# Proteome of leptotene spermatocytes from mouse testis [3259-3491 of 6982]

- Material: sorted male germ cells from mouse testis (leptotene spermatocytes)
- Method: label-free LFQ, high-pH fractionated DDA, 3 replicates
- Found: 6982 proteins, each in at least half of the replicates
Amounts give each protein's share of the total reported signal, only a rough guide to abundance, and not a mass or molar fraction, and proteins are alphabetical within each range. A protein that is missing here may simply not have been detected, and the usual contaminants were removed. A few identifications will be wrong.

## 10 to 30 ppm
Aagab; Abhd16a; Abitram; Abraxas2; Abt1; Acaa1b; Actn1; Afg3l1; Akap12; Appl2; Aptx; Arhgap12; Arl8b; Arpc5l; Arx; Aspm; Atp6v0a2; Atpaf1; Atrx; Babam2; Bbs2; Bet1; Bola1; Brca1; Brcc3.
Bsdc1; Cactin; Casc3; Cask; Ccdc86; Ccdc88c; Ccdc9; Ccdc90b; Ccs; Cdc23; Cdca8; Cdk5rap2; Cdk9; Cep135; Chmp2a; Cisd3; Ckap2l; Clspn; Cmas; Commd2; Coro7; Crot; Crybg3; Ctc1; Ctcf.
Ctu2; Cul7; Cux1; Cwc27; Cxxc1; Cyth1; Dbt; Ddah1; Dhtkd1; Dis3l2; Dlgap5; Dna2; Dnttip1; Dock5; Emsy; Eno3; Epcam; Erap1; Eras; Eri1; Fam118b; Fam193a; Fam76b; Fbxo30; Fn3krp.
Fndc3a; Fpgs; Gabarap/Gabarapl1; Gamt; Gfm2; Gga2; Ggct; Gins1; Gipc1; Glrx5; Gmppa; Golph3; Grcc10; Hikeshi; Hip1r; Hk2; Hmgcl; Hmgcs1; Hsd17b8; Ibtk; Ift80; Il4i1; Ilk; Ints12; Ivd.
Jam3; Kin; Las1l; Lonp2; Lpcat3; Lrrc42; Map7d1; Mapk8ip3; Mapkapk2; Med28; Med9; Mis18a; Mis18bp1; Mmgt1; Mob4; Mrpl41; Mrpl46; Mrpl49; Mrps2; Mrps5; Mrps6; Mrps7; Mthfd1l; Mtmr14; Mylk.
Nadk2; Naxd; Nbea; Ndufb3; Nek9; Nipsnap3b; Nit1; Noc2l; Nol7; Nom1; Nsun6; Nudt2; Nxt1; Odf2l; Ormdl2; Osbpl11; Pard6b; Pawr; Pef1; Pelo; Pex5; Phka2; Phykpl; Pias2; Pmm2.
Poc1a; Pola2; Pole4; Ppif; Ppp1r21; Ppp1r9b; Ppp2r2d; Ppp3ca; Prdx3; Prkag2; Prorsd1; Pus1; Uncharacterized protein C1orf50 homolog (Q5EBG8); Qrsl1; Rab24; Rabgap1l; Rela; Rpp38; Rps19bp1; Rras2; Rtn4ip1; Saal1; Sbds; Scamp3; Sdcbp.
Sdf2; Sdhaf2; Sephs2; Serpina3k; Sh2b1; Shprh; Smyd3; Snap23; Snapin; Spag1; Spats2l; Spryd7; Sra1; Ssx2ip; Stxbp3; Sun2; Suv39h2; Svip; Synj2bp; Taf12; Taf8; Taf9b; Tbc1d10b; Tbc1d31; Tbc1d5.
Terf2; Tfb1m; Tjp2; Tmed3; Tmem11; Tmem129; Tnpo2; Trappc1; Trappc4; Trim36; Trip4; Trmt1l; Trmt6; Trmt61a; Tsc1; Tsen34; Usp4; Vipas39; Vps39; Vrk3; Wac; Wdr54; Wdr6; Xrcc4; Xylb.
Yap1; Yars2; Yif1b; Zglp1; Zgpat; Znf451; Znf518a; Zyg11b.